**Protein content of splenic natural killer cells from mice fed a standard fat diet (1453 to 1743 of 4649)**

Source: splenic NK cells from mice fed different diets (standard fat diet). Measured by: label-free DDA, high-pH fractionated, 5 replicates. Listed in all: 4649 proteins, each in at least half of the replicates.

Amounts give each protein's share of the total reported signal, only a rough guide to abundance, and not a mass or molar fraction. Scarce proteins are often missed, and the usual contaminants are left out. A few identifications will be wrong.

| rank | gene name | accession | protein name | abundance (ppm) |
| --- | --- | --- | --- | --- |
| 1453 | Smarcd2 | Q99JR8 | SWI/SNF-related matrix-associated actin-dependent regulator of chromatin subfamily D member 2 | 41 |
| 1454 | Atad1 | Q9D5T0 | Outer mitochondrial transmembrane helix translocase | 41 |
| 1455 | Cars1 | Q9ER72 | Cysteine--tRNA ligase, cytoplasmic | 41 |
| 1456 | Ggct | Q9D7X8 | Gamma-glutamylcyclotransferase | 41 |
| 1457 | Rtn4 | Q99P72 | Reticulon-4 | 41 |
| 1458 | Mapk14 | P47811 | Mitogen-activated protein kinase 14 | 41 |
| 1459 | Hsd17b10 | O08756 | 3-hydroxyacyl-CoA dehydrogenase type-2 | 41 |
| 1460 | Kpna4 | O35343 | Importin subunit alpha-3 | 41 |
| 1461 | Reps1 | O54916 | RalBP1-associated Eps domain-containing protein 1 | 41 |
| 1462 | Pold1 | P52431 | DNA polymerase delta catalytic subunit | 41 |
| 1463 | Ripk1 | Q60855 | Receptor-interacting serine/threonine-protein kinase 1 | 41 |
| 1464 | Kif2a | P28740 | Kinesin-like protein KIF2A | 41 |
| 1465 | Trpv2 | Q9WTR1 | Transient receptor potential cation channel subfamily V member 2 | 41 |
| 1466 | Ptpa | P58389 | Serine/threonine-protein phosphatase 2A activator | 41 |
| 1467 | Gnpda1 | O88958 | Glucosamine-6-phosphate deaminase 1 | 41 |
| 1468 | Ctcf | Q61164 | Transcriptional repressor CTCF | 41 |
| 1469 | Dguok | Q9QX60 | Deoxyguanosine kinase, mitochondrial | 41 |
| 1470 | Rab6a | P35279 | Ras-related protein Rab-6A | 41 |
| 1471 | Elob | P62869 | Elongin-B | 41 |
| 1472 | Dffa | O54786 | DNA fragmentation factor subunit alpha | 41 |
| 1473 | Pgrmc2 | Q80UU9 | Membrane-associated progesterone receptor component 2 | 41 |
| 1474 | Yy1 | Q00899 | Transcriptional repressor protein YY1 | 40 |
| 1475 | Nsd3 | Q6P2L6 | Histone-lysine N-methyltransferase NSD3 | 40 |
| 1476 | Arfgap2 | Q99K28 | ADP-ribosylation factor GTPase-activating protein 2 | 40 |
| 1477 | Tpd52l2 | Q9CYZ2 | Tumor protein D54 | 40 |
| 1478 | Fam98b | Q80VD1 | Protein FAM98B | 40 |
| 1479 | Trap1 | Q9CQN1 | Heat shock protein 75 kDa, mitochondrial | 40 |
| 1480 | Prmt5 | Q8CIG8 | Protein arginine N-methyltransferase 5 | 40 |
| 1481 | Cc2d1b | Q8BRN9 | Coiled-coil and C2 domain-containing protein 1B | 40 |
| 1482 | Sema7a | Q9QUR8 | Semaphorin-7A | 40 |
| 1483 | Srsf4 | Q8VE97 | Serine/arginine-rich splicing factor 4 | 40 |
| 1484 | Dbt | P53395 | Lipoamide acyltransferase component of branched-chain alpha-keto acid dehydrogenase complex, mitochondrial | 40 |
| 1485 | Ctnnbl1 | Q9CWL8 | Beta-catenin-like protein 1 | 40 |
| 1486 | Atp5po | Q9DB20 | ATP synthase peripheral stalk subunit OSCP, mitochondrial | 40 |
| 1487 | Icam1 | P13597 | Intercellular adhesion molecule 1 | 40 |
| 1488 | Lman1 | Q9D0F3 | Protein ERGIC-53 | 40 |
| 1489 | Gusb | P12265 | Beta-glucuronidase | 40 |
| 1490 | Nudt5 | Q9JKX6 | ADP-sugar pyrophosphatase | 40 |
| 1491 | Bag1 | Q60739 | BAG family molecular chaperone regulator 1 | 40 |
| 1492 | Ric8a | Q3TIR3 | Chaperone Ric-8A | 40 |
| 1493 | Rbm28 | Q8CGC6 | RNA-binding protein 28 | 40 |
| 1494 | Bcap29 | Q61334 | B-cell receptor-associated protein 29 | 39 |
| 1495 | Ppwd1 | Q8CEC6 | Peptidylprolyl isomerase domain and WD repeat-containing protein 1 | 39 |
| 1496 | Apool | Q78IK4 | MICOS complex subunit Mic27 | 39 |
| 1497 | Rae1 | Q8C570 | mRNA export factor | 39 |
| 1498 | Ankrd13a | Q80UP5 | Ankyrin repeat domain-containing protein 13A | 39 |
| 1499 | Snx12 | O70493 | Sorting nexin-12 | 39 |
| 1500 | Vps25 | Q9CQ80 | Vacuolar protein-sorting-associated protein 25 | 39 |
| 1501 | Rragc | Q99K70 | Ras-related GTP-binding protein C | 39 |
| 1502 | Pacs1 | Q8K212 | Phosphofurin acidic cluster sorting protein 1 | 39 |
| 1503 | Gimap1 | P70224 | GTPase IMAP family member 1 | 39 |
| 1504 | Rasa3 | Q60790 | Ras GTPase-activating protein 3 | 39 |
| 1505 | Slc25a20 | Q9Z2Z6 | Mitochondrial carnitine/acylcarnitine carrier protein | 39 |
| 1506 | Pdcd4 | Q61823 | Programmed cell death protein 4 | 39 |
| 1507 | Gnas | P63094 | Guanine nucleotide-binding protein G(s) subunit alpha isoforms short | 39 |
| 1508 | Usp39 | Q3TIX9 | Ubiquitin carboxyl-terminal hydrolase 39 | 39 |
| 1509 | Nop2 | Q922K7 | 28S rRNA (cytosine-C(5))-methyltransferase | 39 |
| 1510 | Auh | Q9JLZ3 | Methylglutaconyl-CoA hydratase, mitochondrial | 38 |
| 1511 | Eif6 | O55135 | Eukaryotic translation initiation factor 6 | 38 |
| 1512 | Gmip | Q6PGG2 | GEM-interacting protein | 38 |
| 1513 | S100a11 | P50543 | Protein S100-A11 | 38 |
| 1514 | Trir | Q9D735 | Telomerase RNA component interacting RNase | 38 |
| 1515 | Nup160 | Q9Z0W3 | Nuclear pore complex protein Nup160 | 38 |
| 1516 | Ilkap | Q8R0F6 | Integrin-linked kinase-associated serine/threonine phosphatase 2C | 38 |
| 1517 | Sbno1 | Q689Z5 | Protein strawberry notch homolog 1 | 38 |
| 1518 | Acss2 | Q9QXG4 | Acetyl-coenzyme A synthetase, cytoplasmic | 38 |
| 1519 | Zbtb8os | Q505B7 | Protein archease | 38 |
| 1520 | Plekha2 | Q9ERS5 | Pleckstrin homology domain-containing family A member 2 | 38 |
| 1521 | Denr | Q9CQJ6 | Density-regulated protein | 38 |
| 1522 | Sec62 | Q8BU14 | Translocation protein SEC62 | 38 |
| 1523 | Ppil2 | Q9D787 | RING-type E3 ubiquitin-protein ligase PPIL2 | 38 |
| 1524 | Cdk11b | P24788 | Cyclin-dependent kinase 11B | 37 |
| 1525 | Atp2b1 | G5E829 | Plasma membrane calcium-transporting ATPase 1 | 37 |
| 1526 | Ppp1r2 | Q9DCL8 | Protein phosphatase inhibitor 2 | 37 |
| 1527 | Ptpn2 | Q06180 | Tyrosine-protein phosphatase non-receptor type 2 | 37 |
| 1528 | B2m | P01887 | Beta-2-microglobulin | 37 |
| 1529 | Nhlrc2 | Q8BZW8 | NHL repeat-containing protein 2 | 37 |
| 1530 | Unc13d | B2RUP2 | Protein unc-13 homolog D | 37 |
| 1531 | Pgrmc1 | O55022 | Membrane-associated progesterone receptor component 1 | 37 |
| 1532 | Itsn2 | Q9Z0R6 | Intersectin-2 | 37 |
| 1533 | Crebbp | P45481 | Histone lysine acetyltransferase CREBBP | 37 |
| 1534 | Cdc73 | Q8JZM7 | Parafibromin | 37 |
| 1535 | Ctdp1 | Q7TSG2 | RNA polymerase II subunit A C-terminal domain phosphatase | 37 |
| 1536 | Selenbp1/Selenbp2 | P17563 | Methanethiol oxidase | 37 |
| 1537 | Ccdc47 | Q9D024 | PAT complex subunit CCDC47 | 37 |
| 1538 | Adgre5 | Q9Z0M6 | Adhesion G protein-coupled receptor E5 | 37 |
| 1539 | Rheb | Q921J2 | GTP-binding protein Rheb | 36 |
| 1540 | Acsl5 | Q8JZR0 | Long-chain-fatty-acid--CoA ligase 5 | 36 |
| 1541 | Zc3h15 | Q3TIV5 | Zinc finger CCCH domain-containing protein 15 | 36 |
| 1542 | Ipo7 | Q9EPL8 | Importin-7 | 36 |
| 1543 | Dpm1 | O70152 | Dolichol-phosphate mannosyltransferase subunit 1 | 36 |
| 1544 | Prkd2 | Q8BZ03 | Serine/threonine-protein kinase D2 | 36 |
| 1545 | Stat6 | P52633 | Signal transducer and transcription activator 6 | 36 |
| 1546 | Tomm40 | Q9QYA2 | Mitochondrial import receptor subunit TOM40 homolog | 36 |
| 1547 | Osbpl8 | B9EJ86 | Oxysterol-binding protein-related protein 8 | 36 |
| 1548 | Huwe1 | Q7TMY8 | E3 ubiquitin-protein ligase HUWE1 | 36 |
| 1549 | Ythdf3 | Q8BYK6 | YTH domain-containing family protein 3 | 36 |
| 1550 | Smndc1 | Q8BGT7 | Survival of motor neuron-related-splicing factor 30 | 36 |
| 1551 | Ube3a | O08759 | Ubiquitin-protein ligase E3A | 36 |
| 1552 | Ppp5c | Q60676 | Serine/threonine-protein phosphatase 5 | 36 |
| 1553 | Sf3a2 | Q62203 | Splicing factor 3A subunit 2 | 36 |
| 1554 | Nedd8 | P29595 | Ubiquitin-like protein NEDD8 | 36 |
| 1555 | Jak1 | P52332 | Tyrosine-protein kinase JAK1 | 36 |
| 1556 | Dnpep | Q9Z2W0 | Aspartyl aminopeptidase | 36 |
| 1557 | Gorasp2 | Q99JX3 | Golgi reassembly-stacking protein 2 | 36 |
| 1558 | Ctr9 | Q62018 | RNA polymerase-associated protein CTR9 homolog | 36 |
| 1559 | Ddx47 | Q9CWX9 | Probable ATP-dependent RNA helicase DDX47 | 36 |
| 1560 | S100a13 | P97352 | Protein S100-A13 | 36 |
| 1561 | Cwc15 | Q9JHS9 | Spliceosome-associated protein CWC15 homolog | 36 |
| 1562 | Rbm22 | Q8BHS3 | Pre-mRNA-splicing factor RBM22 | 36 |
| 1563 | Frg1 | P97376 | Protein FRG1 | 36 |
| 1564 | Hm13 | Q9D8V0 | Signal peptide peptidase | 36 |
| 1565 | Tmem214 | Q8BM55 | Transmembrane protein 214 | 36 |
| 1566 | Safb2 | Q80YR5 | Scaffold attachment factor B2 | 36 |
| 1567 | Pcmt1 | P23506 | Protein-L-isoaspartate(D-aspartate) O-methyltransferase | 36 |
| 1568 | Snx6 | Q6P8X1 | Sorting nexin-6 | 35 |
| 1569 | Nfatc1 | O88942 | Nuclear factor of activated T-cells, cytoplasmic 1 | 35 |
| 1570 | Erp29 | P57759 | Endoplasmic reticulum resident protein 29 | 35 |
| 1571 | Pitrm1 | Q8K411 | Presequence protease, mitochondrial | 35 |
| 1572 | Fyn | P39688 | Tyrosine-protein kinase Fyn | 35 |
| 1573 | Scfd1 | Q8BRF7 | Sec1 family domain-containing protein 1 | 35 |
| 1574 | Ubr2 | Q6WKZ8 | E3 ubiquitin-protein ligase UBR2 | 35 |
| 1575 | Gbe1 | Q9D6Y9 | 1,4-alpha-glucan-branching enzyme | 35 |
| 1576 | Ndufa10 | Q99LC3 | NADH dehydrogenase [ubiquinone] 1 alpha subcomplex subunit 10, mitochondrial | 35 |
| 1577 | Tuba1c | P68373 | Tubulin alpha-1C chain | 35 |
| 1578 | Riok1 | Q922Q2 | Serine/threonine-protein kinase RIO1 | 35 |
| 1579 | Ngly1 | Q9JI78 | Peptide-N(4)-(N-acetyl-beta-glucosaminyl)asparagine amidase | 35 |
| 1580 | Uba3 | Q8C878 | NEDD8-activating enzyme E1 catalytic subunit | 35 |
| 1581 | Cdk13 | Q69ZA1 | Cyclin-dependent kinase 13 | 35 |
| 1582 | Stk38 | Q91VJ4 | Serine/threonine-protein kinase 38 | 35 |
| 1583 | Tm9sf3 | Q9ET30 | Transmembrane 9 superfamily member 3 | 35 |
| 1584 | Rcn1 | Q05186 | Reticulocalbin-1 | 35 |
| 1585 | Stoml2 | Q99JB2 | Stomatin-like protein 2, mitochondrial | 35 |
| 1586 | Rps6ka5 | Q8C050 | Ribosomal protein S6 kinase alpha-5 | 34 |
| 1587 | Znf22 | Q9ERU3 | Zinc finger protein 22 | 34 |
| 1588 | Myo9b | Q9QY06 | Unconventional myosin-IXb | 34 |
| 1589 | Lsm7 | Q9CQQ8 | U6 snRNA-associated Sm-like protein LSm7 | 34 |
| 1590 | Pqbp1 | Q91VJ5 | Polyglutamine-binding protein 1 | 34 |
| 1591 | Fosl2 | P47930 | Fos-related antigen 2 | 34 |
| 1592 | Fcer1g | P20491 | High affinity immunoglobulin epsilon receptor subunit gamma | 34 |
| 1593 | Bola2 | Q8BGS2 | BolA-like protein 2 | 34 |
| 1594 | Surf6 | P70279 | Surfeit locus protein 6 | 34 |
| 1595 | Paf1 | Q8K2T8 | RNA polymerase II-associated factor 1 homolog | 34 |
| 1596 | Dpp9 | Q8BVG4 | Dipeptidyl peptidase 9 | 34 |
| 1597 | Tbca | P48428 | Tubulin-specific chaperone A | 34 |
| 1598 | Malt1 | Q2TBA3 | Mucosa-associated lymphoid tissue lymphoma translocation protein 1 homolog | 34 |
| 1599 | Lrrk1 | Q3UHC2 | Leucine-rich repeat serine/threonine-protein kinase 1 | 34 |
| 1600 | Dhx8 | A2A4P0 | ATP-dependent RNA helicase DHX8 | 34 |
| 1601 | Rtf2 | Q99K95 | Replication termination factor 2 | 34 |
| 1602 | Tbc1d15 | Q9CXF4 | TBC1 domain family member 15 | 34 |
| 1603 | Samm50 | Q8BGH2 | Sorting and assembly machinery component 50 homolog | 34 |
| 1604 | Cyth4 | Q80YW0 | Cytohesin-4 | 34 |
| 1605 | Ndufs7 | Q9DC70 | NADH dehydrogenase [ubiquinone] iron-sulfur protein 7, mitochondrial | 33 |
| 1606 | Birc6 | O88738 | Dual E2 ubiquitin-conjugating enzyme/E3 ubiquitin-protein ligase BIRC6 | 33 |
| 1607 | Sh3gl1 | Q62419 | Endophilin-A2 | 33 |
| 1608 | Ppp3r1 | Q63810 | Calcineurin subunit B type 1 | 33 |
| 1609 | Exosc10 | P56960 | Exosome complex component 10 | 33 |
| 1610 | Fdps | Q920E5 | Farnesyl pyrophosphate synthase | 33 |
| 1611 | Exosc9 | Q9JHI7 | Exosome complex component RRP45 | 33 |
| 1612 | Fkbp8 | O35465 | Peptidyl-prolyl cis-trans isomerase FKBP8 | 33 |
| 1613 | Ssbp1 | Q9CYR0 | Single-stranded DNA-binding protein, mitochondrial | 33 |
| 1614 | Rela | Q04207 | Transcription factor p65 | 33 |
| 1615 | Isy1 | Q69ZQ2 | Pre-mRNA-splicing factor ISY1 homolog | 33 |
| 1616 | Klra1 | P20937 | T-cell surface glycoprotein YE1/48 | 33 |
| 1617 | Pon2 | Q62086 | Serum paraoxonase/arylesterase 2 | 33 |
| 1618 | Hmgcs1 | Q8JZK9 | Hydroxymethylglutaryl-CoA synthase, cytoplasmic | 33 |
| 1619 | Arap1 | Q4LDD4 | Arf-GAP with Rho-GAP domain, ANK repeat and PH domain-containing protein 1 | 33 |
| 1620 | Ehd1 | Q9WVK4 | EH domain-containing protein 1 | 33 |
| 1621 | Morc3 | F7BJB9 | MORC family CW-type zinc finger protein 3 | 33 |
| 1622 | Spag7 | Q7TNE3 | Sperm-associated antigen 7 | 33 |
| 1623 | Wdr89 | Q9D0R9 | WD repeat-containing protein 89 | 33 |
| 1624 | Ppme1 | Q8BVQ5 | Protein phosphatase methylesterase 1 | 33 |
| 1625 | Prrc2a | Q7TSC1 | Protein PRRC2A | 33 |
| 1626 | Agk | Q9ESW4 | Acylglycerol kinase, mitochondrial | 33 |
| 1627 | Ech1 | O35459 | Delta(3,5)-Delta(2,4)-dienoyl-CoA isomerase, mitochondrial | 33 |
| 1628 | Adrm1 | Q9JKV1 | Proteasomal ubiquitin receptor ADRM1 | 33 |
| 1629 | Pafah1b2 | Q61206 | Platelet-activating factor acetylhydrolase IB subunit alpha2 | 33 |
| 1630 | Papola | Q61183 | Poly(A) polymerase alpha | 33 |
| 1631 | Vac14 | Q80WQ2 | Protein VAC14 homolog | 32 |
| 1632 | Shmt1 | P50431 | Serine hydroxymethyltransferase, cytosolic | 32 |
| 1633 | Atg3 | Q9CPX6 | Ubiquitin-like-conjugating enzyme ATG3 | 32 |
| 1634 | Gimap3 | Q99MI6 | GTPase IMAP family member 3 | 32 |
| 1635 | Itgam | P05555 | Integrin alpha-M | 32 |
| 1636 | Niban2 | Q8R1F1 | Protein Niban 2 | 32 |
| 1637 | Strn3 | Q9ERG2 | Striatin-3 | 32 |
| 1638 | Rbm12 | Q8R4X3 | RNA-binding protein 12 | 32 |
| 1639 | Ipo9 | Q91YE6 | Importin-9 | 32 |
| 1640 | Ppp4c | P97470 | Serine/threonine-protein phosphatase 4 catalytic subunit | 32 |
| 1641 | Cyc1 | Q9D0M3 | Cytochrome c1, heme protein, mitochondrial | 32 |
| 1642 | Gsk3a | Q2NL51 | Glycogen synthase kinase-3 alpha | 32 |
| 1643 | Prrc1 | Q3UPH1 | Protein PRRC1 | 32 |
| 1644 | Sec61g | P60060 | Protein transport protein Sec61 subunit gamma | 32 |
| 1645 | Ada | P03958 | Adenosine deaminase | 32 |
| 1646 | Ufd1 | P70362 | Ubiquitin recognition factor in ER-associated degradation protein 1 | 32 |
| 1647 | Dnajb6 | O54946 | DnaJ homolog subfamily B member 6 | 32 |
| 1648 | Ppm1a | P49443 | Protein phosphatase 1A | 32 |
| 1649 | Tbc1d2b | Q3U0J8 | TBC1 domain family member 2B | 32 |
| 1650 | Sqstm1 | Q64337 | Sequestosome-1 | 32 |
| 1651 | Nit2 | Q9JHW2 | Omega-amidase NIT2 | 32 |
| 1652 | Thoc1 | Q8R3N6 | THO complex subunit 1 | 32 |
| 1653 | Arf4 | P61750 | ADP-ribosylation factor 4 | 32 |
| 1654 | Ftsj3 | Q9DBE9 | pre-rRNA 2'-O-ribose RNA methyltransferase FTSJ3 | 31 |
| 1655 | Sec23a | Q01405 | Protein transport protein Sec23A | 31 |
| 1656 | Gmppa | Q922H4 | Mannose-1-phosphate guanylyltransferase regulatory subunit alpha | 31 |
| 1657 | Cggbp1 | Q8BHG9 | CGG triplet repeat-binding protein 1 | 31 |
| 1658 | Nck1 | Q99M51 | SH2/SH3 adapter protein Nck1 | 31 |
| 1659 | Dbi | P31786 | Acyl-CoA-binding protein | 31 |
| 1660 | Fkbp2 | P45878 | Peptidyl-prolyl cis-trans isomerase FKBP2 | 31 |
| 1661 | Rnf213 | E9Q555 | E3 ubiquitin-protein ligase RNF213 | 31 |
| 1662 | Bcat2 | O35855 | Branched-chain-amino-acid aminotransferase, mitochondrial | 31 |
| 1663 | Gatad2b | Q8VHR5 | Transcriptional repressor p66-beta | 31 |
| 1664 | Lilrb4a | Q64281 | Leukocyte immunoglobulin-like receptor subfamily B member 4A | 31 |
| 1665 | Tsfm | Q9CZR8 | Elongation factor Ts, mitochondrial | 31 |
| 1666 | Mta3 | Q924K8 | Metastasis-associated protein MTA3 | 31 |
| 1667 | Cpt2 | P52825 | Carnitine O-palmitoyltransferase 2, mitochondrial | 31 |
| 1668 | Alad | P10518 | Delta-aminolevulinic acid dehydratase | 31 |
| 1669 | Chtop | Q9CY57 | Chromatin target of PRMT1 protein | 31 |
| 1670 | Isoc1 | Q91V64 | Isochorismatase domain-containing protein 1 | 31 |
| 1671 | Lgals3 | P16110 | Galectin-3 | 31 |
| 1672 | Vps26a | P40336 | Vacuolar protein sorting-associated protein 26A | 31 |
| 1673 | Dapk2 | Q8VDF3 | Death-associated protein kinase 2 | 31 |
| 1674 | Sgta | Q8BJU0 | Small glutamine-rich tetratricopeptide repeat-containing protein alpha | 31 |
| 1675 | Atp6v1c1 | Q9Z1G3 | V-type proton ATPase subunit C 1 | 31 |
| 1676 | Ptpre | P49446 | Receptor-type tyrosine-protein phosphatase epsilon | 31 |
| 1677 | Kpna1 | Q60960 | Importin subunit alpha-5 | 31 |
| 1678 | Prpf38b | Q80SY5 | Pre-mRNA-splicing factor 38B | 31 |
| 1679 | Psme3 | P61290 | Proteasome activator complex subunit 3 | 31 |
| 1680 | Smc4 | Q8CG47 | Structural maintenance of chromosomes protein 4 | 31 |
| 1681 | Srsf10 | Q9R0U0 | Serine/arginine-rich splicing factor 10 | 31 |
| 1682 | Traf3ip3 | Q8C0G2 | TRAF3-interacting JNK-activating modulator | 31 |
| 1683 | Uchl5 | Q9WUP7 | Ubiquitin carboxyl-terminal hydrolase isozyme L5 | 31 |
| 1684 | Rplp1 | P47955 | Large ribosomal subunit protein P1 | 31 |
| 1685 | Rcor1 | Q8CFE3 | REST corepressor 1 | 31 |
| 1686 | Dsp | E9Q557 | Desmoplakin | 30 |
| 1687 | Eif4g3 | Q80XI3 | Eukaryotic translation initiation factor 4 gamma 3 | 30 |
| 1688 | Celf1 | P28659 | CUGBP Elav-like family member 1 | 30 |
| 1689 | Prkab1 | Q9R078 | 5'-AMP-activated protein kinase subunit beta-1 | 30 |
| 1690 | Nup88 | Q8CEC0 | Nuclear pore complex protein Nup88 | 30 |
| 1691 | Exosc7 | Q9D0M0 | Exosome complex exonuclease RRP42 | 30 |
| 1692 | Csnk1a1 | Q8BK63 | Casein kinase I isoform alpha | 30 |
| 1693 | Man2b2 | O54782 | Epididymis-specific alpha-mannosidase | 30 |
| 1694 | Eps15 | P42567 | Epidermal growth factor receptor substrate 15 | 30 |
| 1695 | Gltp | Q9JL62 | Glycolipid transfer protein | 30 |
| 1696 | Ppp6r3 | Q922D4 | Serine/threonine-protein phosphatase 6 regulatory subunit 3 | 30 |
| 1697 | Hsdl2 | Q2TPA8 | Hydroxysteroid dehydrogenase-like protein 2 | 30 |
| 1698 | Xab2 | Q9DCD2 | Pre-mRNA-splicing factor SYF1 | 30 |
| 1699 | Dnajc7 | Q9QYI3 | DnaJ homolog subfamily C member 7 | 30 |
| 1700 | Erbin | Q80TH2 | Erbin | 30 |
| 1701 | Pycr2 | Q922Q4 | Pyrroline-5-carboxylate reductase 2 | 30 |
| 1702 | Cul1 | Q9WTX6 | Cullin-1 | 30 |
| 1703 | Synj1 | Q8CHC4 | Synaptojanin-1 | 30 |
| 1704 | Wac | Q924H7 | WW domain-containing adapter protein with coiled-coil | 30 |
| 1705 | Ppp1r8 | Q8R3G1 | Nuclear inhibitor of protein phosphatase 1 | 30 |
| 1706 | Acaca | Q5SWU9 | Acetyl-CoA carboxylase 1 | 30 |
| 1707 | Gsk3b | Q9WV60 | Glycogen synthase kinase-3 beta | 30 |
| 1708 | Mtco2 | P00405 | Cytochrome c oxidase subunit 2 | 30 |
| 1709 | Sec23ip | Q6NZC7 | SEC23-interacting protein | 30 |
| 1710 | Ppih | Q9D868 | Peptidyl-prolyl cis-trans isomerase H | 30 |
| 1711 | Gtf2b | P62915 | Transcription initiation factor IIB | 30 |
| 1712 | Zc3h4 | Q6ZPZ3 | Zinc finger CCCH domain-containing protein 4 | 30 |
| 1713 | Serpinb1a | Q9D154 | Leukocyte elastase inhibitor A | 30 |
| 1714 | Crnkl1 | P63154 | Crooked neck-like protein 1 | 29 |
| 1715 | Abcb7 | Q61102 | Iron-sulfur clusters transporter ABCB7, mitochondrial | 29 |
| 1716 | Nek9 | Q8K1R7 | Serine/threonine-protein kinase Nek9 | 29 |
| 1717 | Ndufv1 | Q91YT0 | NADH dehydrogenase [ubiquinone] flavoprotein 1, mitochondrial | 29 |
| 1718 | Preb | Q9WUQ2 | Guanine nucleotide-exchange factor SEC12 | 29 |
| 1719 | Drap1 | Q9D6N5 | Dr1-associated corepressor | 29 |
| 1720 | Dock5 | B2RY04 | Dedicator of cytokinesis protein 5 | 29 |
| 1721 | Rbbp5 | Q8BX09 | Retinoblastoma-binding protein 5 | 29 |
| 1722 | Itga4 | Q00651 | Integrin alpha-4 | 29 |
| 1723 | Tpp1 | O89023 | Tripeptidyl-peptidase 1 | 29 |
| 1724 | Lamp2 | P17047 | Lysosome-associated membrane glycoprotein 2 | 29 |
| 1725 | Ndufs2 | Q91WD5 | NADH dehydrogenase [ubiquinone] iron-sulfur protein 2, mitochondrial | 29 |
| 1726 | Ctsz | Q9WUU7 | Cathepsin Z | 29 |
| 1727 | Gpx1 | P11352 | Glutathione peroxidase 1 | 29 |
| 1728 | Vwa8 | Q8CC88 | von Willebrand factor A domain-containing protein 8 | 29 |
| 1729 | Ufl1 | Q8CCJ3 | E3 UFM1-protein ligase 1 | 29 |
| 1730 | Acot13 | Q9CQR4 | Acyl-coenzyme A thioesterase 13 | 29 |
| 1731 | Glo1 | Q9CPU0 | Lactoylglutathione lyase | 29 |
| 1732 | Dido1 | Q8C9B9 | Death-inducer obliterator 1 | 29 |
| 1733 | Fis1 | Q9CQ92 | Mitochondrial fission 1 protein | 29 |
| 1734 | Ciapin1 | Q8WTY4 | Anamorsin | 29 |
| 1735 | Prkcd | P28867 | Protein kinase C delta type | 29 |
| 1736 | Hdgfl2 | Q3UMU9 | Hepatoma-derived growth factor-related protein 2 | 29 |
| 1737 | Flot2 | Q60634 | Flotillin-2 | 29 |
| 1738 | Pycr3 | Q9DCC4 | Pyrroline-5-carboxylate reductase 3 | 29 |
| 1739 | Gak | Q99KY4 | Cyclin-G-associated kinase | 29 |
| 1740 | Mthfs | Q9D110 | 5-formyltetrahydrofolate cyclo-ligase | 28 |
| 1741 | Psph | Q99LS3 | Phosphoserine phosphatase | 28 |
| 1742 | Clic4 | Q9QYB1 | Chloride intracellular channel protein 4 | 28 |
| 1743 | Rabep2 | Q91WG2 | Rab GTPase-binding effector protein 2 | 28 |